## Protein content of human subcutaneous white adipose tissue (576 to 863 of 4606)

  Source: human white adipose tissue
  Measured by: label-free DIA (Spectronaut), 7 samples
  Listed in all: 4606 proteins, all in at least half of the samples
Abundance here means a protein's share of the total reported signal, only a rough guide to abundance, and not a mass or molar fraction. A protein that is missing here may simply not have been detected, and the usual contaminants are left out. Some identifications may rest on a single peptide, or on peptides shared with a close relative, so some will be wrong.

HLA class II histocompatibility antigen, DR alpha chain (HLA-DRA): 0.021%; Carboxypeptidase M (CPM): 0.021%; Ferritin light chain (FTL): 0.021%; CD81 antigen (CD81): 0.021%; Sorting nexin-3 (SNX3): 0.021%; CD63 antigen (CD63): 0.021%; Transmembrane emp24 domain-containing protein 9 (TMED9): 0.021%; Myosin light chain 1/3, skeletal muscle isoform (MYL1/MYL3): 0.021%; Phospholipid hydroperoxide glutathione peroxidase GPX4 (GPX4): 0.021%; Hemopexin (HPX): 0.021%; KH domain-containing RNA-binding protein QKI (QKI): 0.021%; Cullin-associated NEDD8-dissociated protein 1 (CAND1): 0.021%; Ectonucleoside triphosphate diphosphohydrolase 8 (ENTPD8): 0.021%.
Immunoglobulin heavy constant alpha 1 (IGHA1): 0.021%, seen in 6 of 7; Fibulin-5 (FBLN5): 0.021%; Putative protein-lysine deacylase ABHD14B (ABHD14B): 0.021%; Sorcin (SRI): 0.021%; Integrin alpha-IIb (ITGA2B): 0.02%; Olfactomedin-4 (OLFM4): 0.02%, seen in 4 of 7; ATPase GET3 (GET3): 0.02%; Heterochromatin protein 1-binding protein 3 (HP1BP3): 0.02%; Heterogeneous nuclear ribonucleoprotein U (HNRNPU): 0.02%; Complement C3 (C3): 0.02%; Endophilin-B1 (SH3GLB1): 0.02%; Heat shock 70 kDa protein 4 (HSPA4): 0.02%; Synaptogyrin-2 (SYNGR2): 0.02%.
Retinoid-binding protein 7 (RBP7): 0.02%; MICOS complex subunit MIC19 (CHCHD3): 0.02%; Inter-alpha-trypsin inhibitor heavy chain H5 (ITIH5): 0.02%; Myosin-14 (MYH14): 0.02%; Cytoplasmic dynein 1 light intermediate chain 2 (DYNC1LI2): 0.02%; Serine/threonine-protein phosphatase 2A activator (PTPA): 0.02%; Immunoglobulin kappa variable 3-20 (IGKV3-20): 0.02%; Dolichyl-diphosphooligosaccharide--protein glycosyltransferase 48 kDa subunit (DDOST): 0.02%; Short-chain specific acyl-CoA dehydrogenase, mitochondrial (ACADS): 0.02%; Band 3 anion transport protein (SLC4A1): 0.02%; Heterogeneous nuclear ribonucleoprotein A3 (HNRNPA3): 0.02%; Serpin H1 (SERPINH1): 0.02%; Aldehyde dehydrogenase 1A1 (ALDH1A1): 0.02%.
Fibulin-2 (FBLN2): 0.02%; Cytochrome b-c1 complex subunit 6, mitochondrial (UQCRH): 0.02%; Peroxisome proliferator-activated receptor delta (PPARD): 0.02%; Myoferlin (MYOF): 0.02%; Ubiquitin-like modifier-activating enzyme 1 (UBA1): 0.019%; Protein 4.1 (EPB41): 0.019%; AP-2 complex subunit mu (AP2M1): 0.019%; Heat shock 70 kDa protein 12A (HSPA12A): 0.019%; Alpha-1-antitrypsin (SERPINA1): 0.019%; Thy-1 membrane glycoprotein (THY1): 0.019%; NADH dehydrogenase [ubiquinone] 1 beta subcomplex subunit 4 (NDUFB4): 0.019%; Signal transducer and activator of transcription 5A (STAT5A): 0.019%; Fascin (FSCN1): 0.019%.
Saccharopine dehydrogenase-like oxidoreductase (SCCPDH): 0.019%; Cathepsin Z (CTSZ): 0.019%; Serine/threonine-protein phosphatase 2A 65 kDa regulatory subunit A alpha isoform (PPP2R1A): 0.019%; Nucleolin (NCL): 0.019%; Vacuolar protein sorting-associated protein 35 (VPS35): 0.019%; Ferritin heavy chain (FTH1): 0.019%; von Willebrand factor (VWF): 0.019%; Adenine phosphoribosyltransferase (APRT): 0.019%; Immunoglobulin lambda-like polypeptide 5 (IGLL5): 0.019%; Cell surface glycoprotein MUC18 (MCAM): 0.019%; General vesicular transport factor p115 (USO1): 0.019%; Proteasome subunit beta type-6 (PSMB6): 0.018%; UDP-glucose:glycoprotein glucosyltransferase 1 (UGGT1): 0.018%.
FHF complex subunit HOOK-interacting protein 2B (FHIP2B): 0.018%, seen in 6 of 7; Apolipoprotein E (APOE): 0.018%; Adenylate kinase 4, mitochondrial (AK4): 0.018%; Myc box-dependent-interacting protein 1 (BIN1): 0.018%; Actin-related protein 2/3 complex subunit 2 (ARPC2): 0.018%; Mitochondrial adenyl nucleotide antiporter SLC25A24 (SLC25A24): 0.018%; Voltage-gated monoatomic cation channel TMEM109 (TMEM109): 0.018%; Serine/arginine-rich splicing factor 3 (SRSF3): 0.018%; Obg-like ATPase 1 (OLA1): 0.018%; Argininosuccinate synthase (ASS1): 0.018%; Large ribosomal subunit protein eL38 (RPL38): 0.018%; Rho GTPase-activating protein 1 (ARHGAP1): 0.018%; 26S proteasome non-ATPase regulatory subunit 5 (PSMD5): 0.018%.
Cytochrome c1, heme protein, mitochondrial (CYC1): 0.018%; Small ubiquitin-related modifier 3 (SUMO3): 0.018%; Thiosulfate sulfurtransferase (TST): 0.018%; Core histone macro-H2A.1 (MACROH2A1): 0.018%; Kinesin-1 heavy chain (KIF5B): 0.018%; Puromycin-sensitive aminopeptidase (NPEPPS): 0.018%; NSFL1 cofactor p47 (NSFL1C): 0.018%; Beta-2-glycoprotein 1 (APOH): 0.018%; Rho GDP-dissociation inhibitor 2 (ARHGDIB): 0.018%; Clathrin light chain B (CLTB): 0.018%; CD44 antigen (CD44): 0.018%; Isoform of Q9Y6Q5, MHD domain-containing protein (AP1M2): 0.018%; Transcription factor BTF3 homolog 4 (BTF3L4): 0.018%.
Heterogeneous nuclear ribonucleoprotein A1 (HNRNPA1): 0.018%; Keratin, type I cytoskeletal 18 (KRT18): 0.018%, seen in 4 of 7; Kinesin-like protein KIF15 (KIF15): 0.018%; Large ribosomal subunit protein eL33 (RPL35A): 0.017%, seen in 6 of 7; EGF-containing fibulin-like extracellular matrix protein 1 (EFEMP1): 0.017%; Large ribosomal subunit protein uL2 (RPL8): 0.017%; Laminin subunit alpha-5 (LAMA5): 0.017%; Pyruvate dehydrogenase E1 component subunit alpha, somatic form, mitochondrial (PDHA1): 0.017%; Protein disulfide-isomerase TMX3 (TMX3): 0.017%; NADPH--cytochrome P450 reductase (POR): 0.017%; Alpha-1-antichymotrypsin (SERPINA3): 0.017%; Copper chaperone for superoxide dismutase (CCS): 0.017%; Peroxisomal trans-2-enoyl-CoA reductase (PECR): 0.017%.
Actin-related protein 2/3 complex subunit 5 (ARPC5): 0.017%; Thioredoxin-like protein 1 (TXNL1): 0.017%; Ragulator complex protein LAMTOR3 (LAMTOR3): 0.017%; ADP-ribosylation factor-like protein 6-interacting protein 1 (ARL6IP1): 0.017%; 28 kDa heat- and acid-stable phosphoprotein (PDAP1): 0.017%; Thrombospondin-1 (THBS1): 0.017%; Small ribosomal subunit protein uS15 (RPS13): 0.017%; T-complex protein 1 subunit delta (CCT4): 0.017%; 2,4-dienoyl-CoA reductase [(3E)-enoyl-CoA-producing], mitochondrial (DECR1): 0.017%; Ran-specific GTPase-activating protein (RANBP1): 0.017%; Elongation factor 1-beta (EEF1B2): 0.017%; T-complex protein 1 subunit alpha (TCP1): 0.017%; Proteasome subunit alpha type-6 (PSMA6): 0.017%.
Small ribosomal subunit protein eS12 (RPS12): 0.017%; Zyxin (ZYX): 0.017%; Kinesin-like protein KIF7 (KIF7): 0.017%; Mitochondrial carrier homolog 2 (MTCH2): 0.017%; F-actin-capping protein subunit beta (CAPZB): 0.017%; Cytochrome c oxidase subunit 7B, mitochondrial (COX7B): 0.016%; Beta-2-microglobulin (B2M): 0.016%; Small ribosomal subunit protein eS27 (RPS27): 0.016%; Glyoxylate reductase/hydroxypyruvate reductase (GRHPR): 0.016%; Alpha-adducin (ADD1): 0.016%; Parathymosin (PTMS): 0.016%; Nucleosome assembly protein 1-like 4 (NAP1L4): 0.016%; Large ribosomal subunit protein eL15 (RPL15): 0.016%.
Coatomer subunit gamma-1 (COPG1): 0.016%; Heat shock 70 kDa protein 4L (HSPA4L): 0.016%; Dihydropyrimidinase-related protein 3 (DPYSL3): 0.016%; Enoyl-CoA delta isomerase 1, mitochondrial (ECI1): 0.016%; Golgi-associated plant pathogenesis-related protein 1 (GLIPR2): 0.016%; Ubiquitin-conjugating enzyme E2 L3 (UBE2L3): 0.016%; Ras-related protein Rab-2A (RAB2A): 0.016%; Omega-amidase NIT2 (NIT2): 0.016%; Integrin beta-3 (ITGB3): 0.016%; EMILIN-1 (EMILIN1): 0.016%; Junctional adhesion molecule A (F11R): 0.016%; Ras suppressor protein 1 (RSU1): 0.016%; Proteasome subunit beta type-7 (PSMB7): 0.016%.
Small ribosomal subunit protein eS10 (RPS10): 0.016%; Nucleoside diphosphate kinase B (NME2): 0.016%; Ras-related protein Ral-A (RALA): 0.016%; Alpha-soluble NSF attachment protein (NAPA): 0.016%; Histone H1.10 (H1-10): 0.016%; Alpha-1-acid glycoprotein 2 (ORM2): 0.016%; Fermitin family homolog 3 (FERMT3): 0.016%; Pleckstrin homology-like domain family B member 1 (PHLDB1): 0.016%; Small ribosomal subunit protein eS6 (RPS6): 0.016%; PDZ and LIM domain protein 1 (PDLIM1): 0.016%; Src substrate cortactin (CTTN): 0.016%; Glutathione S-transferase kappa 1 (GSTK1): 0.016%; Isochorismatase domain-containing protein 1 (ISOC1): 0.016%.
Pre-B-cell leukemia transcription factor-interacting protein 1 (PBXIP1): 0.016%; Translocon-associated protein subunit alpha (SSR1): 0.016%; Platelet-activating factor acetylhydrolase IB subunit beta (PAFAH1B1): 0.016%; Aldo-keto reductase family 1 member C3 (AKR1C3): 0.016%; Proteasome subunit alpha type-3 (PSMA3): 0.016%; Alpha-hemoglobin-stabilizing protein (AHSP): 0.016%; 26S proteasome non-ATPase regulatory subunit 8 (PSMD8): 0.015%; Proteasome inhibitor PI31 subunit (PSMF1): 0.015%; Plasma protease C1 inhibitor (SERPING1): 0.015%; Myeloblastin (PRTN3): 0.015%; Mid1-interacting protein 1 (MID1IP1): 0.015%, seen in 6 of 7; Protein NipSnap homolog 3A (NIPSNAP3A): 0.015%; T-complex protein 1 subunit beta (CCT2): 0.015%.
Adapter SH3BGRL (SH3BGRL): 0.015%; Alpha-aminoadipic semialdehyde dehydrogenase (ALDH7A1): 0.015%; Sialoadhesin (SIGLEC1): 0.015%; Large ribosomal subunit protein uL5 (RPL11): 0.015%; Adenosylhomocysteinase (AHCY): 0.015%; ATP-dependent RNA helicase DDX1 (DDX1): 0.015%; Rho GTPase-activating protein 45 (ARHGAP45): 0.015%, seen in 6 of 7; Endoplasmic reticulum resident protein 44 (ERP44): 0.015%; NADH dehydrogenase [ubiquinone] iron-sulfur protein 3, mitochondrial (NDUFS3): 0.015%; GDH/6PGL endoplasmic bifunctional protein (H6PD): 0.015%; Plasma membrane calcium-transporting ATPase 4 (ATP2B4): 0.015%; Adenylyl cyclase-associated protein 1 (CAP1): 0.015%; LRP chaperone MESD (MESD): 0.015%.
Thioredoxin-related transmembrane protein 1 (TMX1): 0.015%; Glycerol-3-phosphate acyltransferase 1, mitochondrial (GPAM): 0.015%; CD99 antigen (CD99): 0.015%; Atlastin-3 (ATL3): 0.015%; Transportin-1 (TNPO1): 0.015%; Alpha-1B-glycoprotein (A1BG): 0.015%; Asparagine--tRNA ligase, cytoplasmic (NARS1): 0.015%; Microfibrillar-associated protein 2 (MFAP2): 0.015%; Isoform of Q8N0U8, Vitamin-K-epoxide reductase (warfarin-sensitive) (VKORC1L1): 0.015%; Smoothelin (SMTN): 0.015%, seen in 6 of 7; Carbonic anhydrase 3 (CA3): 0.015%; Large ribosomal subunit protein uL22 (RPL17): 0.015%; Pre-mRNA-splicing factor 38A (PRPF38A): 0.015%.
Rab5 GDP/GTP exchange factor (RABGEF1): 0.015%; ATP-dependent RNA helicase A (DHX9): 0.015%; Prostaglandin E synthase 3 (PTGES3): 0.015%; Apoptosis-inducing factor 1, mitochondrial (AIFM1): 0.015%; D-aminoacyl-tRNA deacylase 2 (DTD2): 0.015%; Small ribosomal subunit protein eS21 (RPS21): 0.014%; Ubiquitin carboxyl-terminal hydrolase 14 (USP14): 0.014%; Ubiquitin thioesterase OTUB1 (OTUB1): 0.014%; Protein S100-A12 (S100A12): 0.014%, seen in 6 of 7; Large ribosomal subunit protein P2 (RPLP2): 0.014%; HLA class I histocompatibility antigen, A alpha chain (HLA-A): 0.014%; Poly(rC)-binding protein 2 (PCBP2): 0.014%; DNA repair nuclease/redox regulator APEX1 (APEX1): 0.014%.
Proteasome subunit beta type-2 (PSMB2): 0.014%; taurus) similar to endopin 2B (REFSEQ:XP_001252647): 0.014%; Apolipoprotein A-IV (APOA4): 0.014%; Transmembrane emp24 domain-containing protein 10 (TMED10): 0.014%; Mesoderm-specific transcript homolog protein (MEST): 0.014%; Dihydrolipoyl dehydrogenase, mitochondrial (DLD): 0.014%; Nucleolar RNA helicase 2 (DDX21): 0.014%; Sulfide:quinone oxidoreductase, mitochondrial (SQOR): 0.014%; Glutathione S-transferase Mu 3 (GSTM3): 0.014%; Plastin-2 (LCP1): 0.014%; Target of Nesh-SH3 (ABI3BP): 0.014%; Eukaryotic translation initiation factor 5 (EIF5): 0.014%; Glutamate--cysteine ligase catalytic subunit (GCLC): 0.014%.
Tubulin beta-6 chain (TUBB6): 0.014%; Histone H2B type 1-J (H2BC11/H2BC17/H2BC3/…): 0.014%; Cytochrome c (CYCS): 0.014%; Eukaryotic translation initiation factor 3 subunit C (EIF3C): 0.014%; Alpha-2-antiplasmin (SERPINF2): 0.014%; Sulfotransferase 1A1 (SULT1A1): 0.014%; DNA damage-binding protein 1 (DDB1): 0.014%; Voltage-dependent calcium channel subunit alpha-2/delta-1 (CACNA2D1): 0.014%; Focadhesin (FOCAD): 0.014%, seen in 5 of 7; Trifunctional enzyme subunit beta, mitochondrial (HADHB): 0.014%; NAD(P) transhydrogenase, mitochondrial (NNT): 0.014%; Small ribosomal subunit protein uS13 (RPS18): 0.013%; 3-hydroxyisobutyrate dehydrogenase, mitochondrial (HIBADH): 0.013%.
Beta-sarcoglycan (SGCB): 0.013%; Mitochondrial 2-oxoglutarate/malate carrier protein (SLC25A11): 0.013%; eEF1A lysine and N-terminal methyltransferase (METTL13): 0.013%; Signal peptidase complex catalytic subunit SEC11A (SEC11A): 0.013%; Hypoxia up-regulated protein 1 (HYOU1): 0.013%; Small ribosomal subunit protein uS8 (RPS15A): 0.013%; cAMP-dependent protein kinase type II-alpha regulatory subunit (PRKAR2A): 0.013%; Leukotriene A-4 hydrolase (LTA4H): 0.013%; Large ribosomal subunit protein uL13 (RPL13A): 0.013%; Adiponectin (ADIPOQ): 0.013%; Synaptic vesicle membrane protein VAT-1 homolog (VAT1): 0.013%; Hydroxysteroid dehydrogenase-like protein 2 (HSDL2): 0.013%; GH3 domain-containing protein (GHDC): 0.013%, seen in 6 of 7.
Cytosolic 10-formyltetrahydrofolate dehydrogenase (ALDH1L1): 0.013%; Protein S100-A8 (S100A8): 0.013%; 182 kDa tankyrase-1-binding protein (TNKS1BP1): 0.013%; Dystrophin (DMD): 0.013%; Nestin (NES): 0.013%; Sterol carrier protein 2 (SCP2): 0.013%; SPARC (SPARC): 0.013%; POTE ankyrin domain family member J (POTEJ): 0.013%; Tubulin-specific chaperone A (TBCA): 0.013%; Dehydrogenase/reductase SDR family member 1 (DHRS1): 0.013%; Galectin-3-binding protein (LGALS3BP): 0.013%; Inorganic pyrophosphatase 2, mitochondrial (PPA2): 0.013%; Ribosome maturation protein SBDS (SBDS): 0.013%.
Ribosomal protein eS27-like (RPS27L): 0.013%; Platelet-activating factor acetylhydrolase IB subunit alpha1 (PAFAH1B3): 0.013%; Small ribosomal subunit protein eS8 (RPS8): 0.013%; Proteolipid protein 2 (PLP2): 0.013%; Cell division control protein 42 homolog (CDC42): 0.013%; DNA mismatch repair protein Msh6 (MSH6): 0.013%, seen in 6 of 7; Elongation factor 1-alpha 2 (EEF1A2): 0.013%; Sorting and assembly machinery component 50 homolog (SAMM50): 0.013%; Ras-related protein Rab-28 (RAB28): 0.013%, seen in 6 of 7; Protein-L-isoaspartate(D-aspartate) O-methyltransferase (PCMT1): 0.013%; Hexokinase-1 (HK1): 0.013%; Endoplasmic reticulum resident protein 29 (ERP29): 0.012%; 26S proteasome non-ATPase regulatory subunit 4 (PSMD4): 0.012%.
Thiosulfate:glutathione sulfurtransferase (TSTD1): 0.012%; Apolipoprotein M (APOM): 0.012%; Agrin (AGRN): 0.012%; Activated RNA polymerase II transcriptional coactivator p15 (SUB1): 0.012%; Collagen alpha-1(III) chain (COL3A1): 0.012%; Neuronal-specific septin-3 (SEPTIN3): 0.012%; Spectrin beta chain, erythrocytic (SPTB): 0.012%; Chloride intracellular channel protein 4 (CLIC4): 0.012%; Mitochondrial dicarboxylate carrier (SLC25A10): 0.012%; Exportin-2 (CSE1L): 0.012%; Coatomer subunit beta' (COPB2): 0.012%; 2-hydroxyacyl-CoA lyase 2 (ILVBL): 0.012%; SERPINE1 mRNA-binding protein 1 (SERBP1): 0.012%.
Spectrin alpha chain, erythrocytic 1 (SPTA1): 0.012%; CYFIP-related Rac1 interactor B (CYRIB): 0.012%.